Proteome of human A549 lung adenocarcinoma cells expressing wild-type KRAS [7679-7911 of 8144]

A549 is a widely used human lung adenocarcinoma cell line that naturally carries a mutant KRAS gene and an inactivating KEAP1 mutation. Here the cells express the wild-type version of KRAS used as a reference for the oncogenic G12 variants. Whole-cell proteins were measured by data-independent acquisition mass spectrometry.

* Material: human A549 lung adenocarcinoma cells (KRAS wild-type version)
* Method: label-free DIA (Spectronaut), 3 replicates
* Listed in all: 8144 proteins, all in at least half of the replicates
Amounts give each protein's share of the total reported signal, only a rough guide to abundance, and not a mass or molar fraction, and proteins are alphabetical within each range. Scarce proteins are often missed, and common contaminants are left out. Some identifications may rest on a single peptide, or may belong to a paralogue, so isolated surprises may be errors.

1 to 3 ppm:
* ATP-binding cassette sub-family C member 10 (ABCC10)
* Atypical chemokine receptor 3 (ACKR3)
* Acyl-coenzyme A thioesterase 11 (ACOT11)
* Adhesion G protein-coupled receptor L2 (ADGRL2)
* 1-acyl-sn-glycerol-3-phosphate acyltransferase delta (AGPAT4)
* Akirin-2 (AKIRIN2)
* UDP-N-acetylglucosamine transferase subunit ALG14 (ALG14)
* Alpha-protein kinase 2 (ALPK2)
* Anaphase-promoting complex subunit 10 (ANAPC10)
* Amyloid beta precursor like protein 1 (APLP1)
* Rho guanine nucleotide exchange factor 9 (ARHGEF9)
* AT-rich interactive domain-containing protein 3A (ARID3A)
* Putative Polycomb group protein ASXL2 (ASXL2)
* Cyclic AMP-dependent transcription factor ATF-2 (ATF2)
* Phospholipid-transporting ATPase VA (ATP10A)
* Ataxin-7-like protein 3 (ATXN7L3)
* N-acetyllactosaminide beta-1,3-N-acetylglucosaminyltransferase 3 (B3GNT3)
* BBSome complex member BBS2 (BBS2)
* BRD4-interacting chromatin-remodeling complex-associated protein (BICRA)
* UPF0547 protein C16orf87 (C16orf87)
* UPF0449 protein C19orf25 (C19orf25)
* Uncharacterized protein C1orf50 (C1orf50)
* UPF0690 protein C1orf52 (C1orf52)
* C2 domain-containing protein 3 (C2CD3)
* Uncharacterized protein C9orf85 (C9orf85)
* Calpain-15 (CAPN15)
* Caspase recruitment domain-containing protein 8 (CARD8)
* N-acetylneuraminate (7)9-O-acetyltransferase (CASD1)
* Coiled-coil domain-containing protein 82 (CCDC82)
* Coiled-coil domain-containing protein 9B (CCDC9B)
* Cyclin-F (CCNF)
* Cyclin-T2 (CCNT2)
* Centriolar coiled-coil protein of 110 kDa (CCP110)
* M-phase inducer phosphatase 2 (CDC25B)
* Cell division cycle 7-related protein kinase (CDC7)
* CUGBP Elav-like family member 2 (CELF2)
* Centrosomal AT-AC splicing factor (CENATAC)
* Centromere protein I (CENPI)
* Centromere protein O (CENPO)
* Centromere protein T (CENPT)
* Centrosomal protein of 63 kDa (CEP63)
* Centrosomal protein of 83 kDa (CEP83)
* Cilia- and flagella-associated protein 410 (CFAP410)
* Cilia- and flagella-associated protein 97 (CFAP97)
* Complement factor H (CFH)
* Coiled-coil-helix-coiled-coil-helix domain-containing protein 5 (CHCHD5)
* E3 ubiquitin-protein ligase CHFR (CHFR)
* Carbohydrate sulfotransferase 12 (CHST12)
* CBY1-interacting BAR domain-containing protein 1 (CIBAR1)
* Cytoplasmic polyadenylation element-binding protein 4 (CPEB4)
* Ketimine reductase mu-crystallin (CRYM)
* Cullin-9 (CUL9)
* Cytochrome P450 1B1 (CYP1B1)
* Lipoamide acyltransferase component of branched-chain alpha-keto acid dehydrogenase complex, mitochondrial (DBT)
* Probable ATP-dependent RNA helicase DDX60-like (DDX60L)
* C-myc promoter-binding protein (DENND4A)
* Diacylglycerol kinase eta (DGKH)
* Dystrophin (DMD)
* Dystrophia myotonica WD repeat-containing protein (DMWD)
* Dynein axonemal light chain 4 (DNAL4)
* Protein downstream neighbor of Son (DONSON)
* Dual specificity protein phosphatase 22 (DUSP22)
* ELL-associated factor 2 (EAF2)
* Eukaryotic translation initiation factor 4E-binding protein 1 (EIF4EBP1)
* Serine/threonine-protein kinase/endoribonuclease IRE1 (ERN1)
* Envoplakin (EVPL)
* Fas-activated serine/threonine kinase (FASTK)
* Fibrillin-2 (FBN2)
* F-box/LRR-repeat protein 17 (FBXL17)
* F-box/LRR-repeat protein 2 (FBXL2)
* F-box/LRR-repeat protein 3 (FBXL3)
* Fos-related antigen 2 (FOSL2)
* Forkhead box protein J3 (FOXJ3)
* Forkhead box protein O3B (FOXO3B)
* Follistatin-related protein 3 (FSTL3)
* UAP56-interacting factor (FYTTD1)
* G patch domain-containing protein 2-like (GPATCH2L)
* G-protein coupled receptor-associated sorting protein 2 (GPRASP2)
* GRAM domain-containing protein 4 (GRAMD4)
* GTP-binding protein 2 (GTPBP2)
* 2-Hydroxyacid oxidase 1 (HAO1)
* Homocysteine-responsive endoplasmic reticulum-resident ubiquitin-like domain member 2 protein (HERPUD2)
* HSPB1-associated protein 1 (HSPBAP1)
* Iduronate 2-sulfatase (IDS)
* Interferon-induced protein with tetratricopeptide repeats 3 (IFIT3)
* Interleukin-13 receptor subunit alpha-1 (IL13RA1)
* Interleukin-17 receptor A (IL17RA)
* Inositol polyphosphate multikinase (IPMK)
* Interferon regulatory factor 9 (IRF9)
* Iron-sulfur cluster assembly enzyme ISCU (ISCU)
* Ubiquitin-like protein ISG15 (ISG15)
* E3 ubiquitin-protein ligase Jade-2 (JADE2)
* Protein jagged-1 (JAG1)
* Junctophilin-4 (JPH4)
* KAT8 regulatory NSL complex subunit 1 (KANSL1)
* BTB/POZ domain-containing protein KCTD7 (KCTD7)
* Lysine-specific demethylase 4C (KDM4C)
* Lysine-specific demethylase 5A (KDM5A)
* Lysine-specific demethylase 6A (KDM6A)
* Uncharacterized protein KIAA0232 (KIAA0232)
* Krueppel-like factor 13 (KLF13)
* Kelch domain-containing protein 3 (KLHDC3)
* Laminin subunit beta-3 (LAMB3)
* LIM domain kinase 1 (LIMK1)
* Protein lin-28 homolog B (LIN28B)
* Protein LRATD2 (LRATD2)
* Low-density lipoprotein receptor-related protein 11 (LRP11)
* Leucine-rich repeat-containing protein 58 (LRRC58)
* Leucine-rich repeat serine/threonine-protein kinase 2 (LRRK2)
* Latent-transforming growth factor beta-binding protein 3 (LTBP3)
* Tumor necrosis factor receptor superfamily member 3 (LTBR)
* LYR motif-containing protein 1 (LYRM1)
* Core histone macro-H2A.2 (MACROH2A2)
* Amine oxidase [flavin-containing] A (MAOA)
* Mediator of RNA polymerase II transcription subunit 26 (MED26)
* Mediator of RNA polymerase II transcription subunit 28 (MED28)
* Multiple epidermal growth factor-like domains protein 8 (MEGF8)
* Histidine protein methyltransferase 1 homolog (METTL18)
* Calcium uptake protein 3, mitochondrial (MICU3)
* Mid1-interacting protein 1 (MID1IP1)
* MLX-interacting protein (MLXIP)
* Phosphatidylinositol-3,5-bisphosphate 3-phosphatase MTMR4 (MTMR4)
* Myopalladin (MYPN)
* Neuron navigator 3 (NAV3)
* Nck-associated protein 5-like (NCKAP5L)
* Nestin (NES)
* Nuclear factor of activated T-cells 5 (NFAT5)
* Neurogenic locus notch homolog protein 3 (NOTCH3)
* Nuclear receptor subfamily 2 group C member 1 (NR2C1)
* Nuclear receptor subfamily 2 group C member 2 (NR2C2)
* Nebulin-related-anchoring protein (NRAP)
* tRNA (cytosine(34)-C(5))-methyltransferase, mitochondrial (NSUN3)
* Nuclear valosin-containing protein-like (NVL)
* Succinyl-CoA:3-ketoacid coenzyme A transferase 1, mitochondrial (OXCT1)
* 3',5'-cyclic-AMP phosphodiesterase 4B (PDE4B)
* Period circadian protein homolog 1 (PER1)
* Peroxisomal membrane protein 11A (PEX11A)
* PHD finger protein 14 (PHF14)
* Pleckstrin homology-like domain family A member 1 (PHLDA1)
* Phosphatidylinositol 4,5-bisphosphate 3-kinase catalytic subunit delta isoform (PIK3CD)
* Protein PIMREG (PIMREG)
* Phosphatidylinositol 4-phosphate 5-kinase type-1 gamma (PIP5K1C)
* Urokinase-type plasminogen activator (PLAU)
* Patatin-like phospholipase domain-containing protein 4 (PNPLA4)
* DNA-directed RNA polymerase III subunit RPC8 (POLR3H)
* PR domain zinc finger protein 15 (PRDM15)
* R3H domain-containing protein 2 (R3HDM2)
* DNA repair protein RAD51 homolog 2 (RAD51B)
* Ras and EF-hand domain-containing protein (RASEF)
* Ras association domain-containing protein 3 (RASSF3)
* REST corepressor 3 (RCOR3)
* Rho-related GTP-binding protein RhoQ (RHOQ)
* Ras and Rab interactor 3 (RIN3)
* E3 ubiquitin-protein ligase RNF166 (RNF166)
* E3 ubiquitin-protein ligase RNF187 (RNF187)
* Small ribosomal subunit protein eS4, Y isoform 1 (RPS4Y1)
* Ribosomal protein S6 kinase delta-1 (RPS6KC1)
* Reticulon-4 receptor-like 2 (RTN4RL2)
* Suppressor APC domain-containing protein 2 (SAPCD2)
* Protein salvador homolog 1 (SAV1)
* Lathosterol oxidase (SC5D)
* Succinate dehydrogenase assembly factor 1, mitochondrial (SDHAF1)
* Selenoprotein F (SELENOF)
* Sentrin-specific protease 5 (SENP5)
* Swi5-dependent recombination DNA repair protein 1 homolog (SFR1)
* Signal-induced proliferation-associated 1-like protein 2 (SIPA1L2)
* Apoptosis regulatory protein Siva (SIVA1)
* SKI/DACH domain-containing protein 1 (SKIDA1)
* MFS-type transporter SLC18B1 (SLC18B1)
* Sodium-dependent phosphate transporter 2 (SLC20A2)
* Brain mitochondrial carrier protein 1 (SLC25A14)
* Solute carrier family 25 member 44 (SLC25A44)
* Neutral amino acid uniporter 4 (SLC36A4)
* Metal cation symporter ZIP8 (SLC39A8)
* Solute carrier family 41 member 2 (SLC41A2)
* Proton-associated sugar transporter A (SLC45A1)
* snRNA-activating protein complex subunit 3 (SNAPC3)
* Alpha-1-syntrophin (SNTA1)
* Sorting nexin-16 (SNX16)
* Transcription factor SOX-12 (SOX12)
* Spermatogenesis-associated protein 33 (SPATA33)
* Sphingosine kinase 1 (SPHK1)
* DNA-dependent metalloprotease SPRTN (SPRTN)
* Sterol regulatory element-binding protein 1 (SREBF1)
* Serine/arginine-rich splicing factor 8 (SRSF8)
* Single-stranded DNA-binding protein 3 (SSBP3)
* Single-stranded DNA-binding protein 4 (SSBP4)
* START domain-containing protein 10 (STARD10)
* Small ubiquitin-related modifier 2 (SUMO2)
* Sulfite oxidase, mitochondrial (SUOX)
* Pre-mRNA-splicing factor SYF2 (SYF2)
* Synaptotagmin-like protein 4 (SYTL4)
* TATA box-binding protein-associated factor RNA polymerase I subunit C (TAF1C)
* T-box transcription factor TBX3 (TBX3)
* Transcription factor E2-alpha (TCF3)
* Tudor domain-containing protein 3 (TDRD3)
* Tectonin beta-propeller repeat-containing protein 1 (TECPR1)
* Terminal nucleotidyltransferase 4A (TENT4A)
* Thrombospondin type-1 domain-containing protein 7A (THSD7A)
* Transmembrane and death domain protein 1 (TMDD1)
* Transmembrane protein 62 (TMEM62)
* TNFAIP3-interacting protein 2 (TNIP2)
* TNF receptor-associated factor 1 (TRAF1)
* E3 ubiquitin ligase TRAF3IP2 (TRAF3IP2)
* Trafficking protein particle complex subunit 14 (TRAPPC14)
* Tripartite motif-containing protein 14 (TRIM14)
* E3 ubiquitin-protein ligase TRIM38 (TRIM38)
* Probable tRNA (uracil-O(2)-)-methyltransferase (TRMT44)
* Tetratricopeptide repeat protein 21A (TTC21A)
* Thioredoxin reductase 3 (TXNRD3)
* Ubiquitin-conjugating enzyme E2 B (UBE2B)
* Ubiquitin-conjugating enzyme E2 Q2 (UBE2Q2)
* E3 ubiquitin-protein ligase E3D (UBE3D)
* Ubiquitin carboxyl-terminal hydrolase 12 (USP12)
* Ubiquitin carboxyl-terminal hydrolase 30 (USP30)
* WD repeat and FYVE domain-containing protein 2 (WDFY2)
* WD repeat-containing protein 19 (WDR19)
* PAT complex subunit Asterix (WDR83OS)
* WD and tetratricopeptide repeats protein 1 (WDTC1)
* Protein YAE1 homolog (YAE1)
* Protein yippee-like 5 (YPEL5)
* Palmitoyltransferase ZDHHC7 (ZDHHC7)
* Zinc fingers and homeoboxes protein 1, isoform 2 (ZHX1-C8orf76)
* Zinc fingers and homeoboxes protein 2 (ZHX2)
* Zinc finger protein 131 (ZNF131)
* Zinc finger protein OZF (ZNF146)
* Zinc finger protein 148 (ZNF148)
* Zinc finger protein 260 (ZNF260)
* Zinc finger protein 444 (ZNF444)
* Zinc finger protein 460 (ZNF460)
* Zinc finger protein 672 (ZNF672)
* Zinc finger protein 687 (ZNF687)
* Zinc finger protein 8 (ZNF8)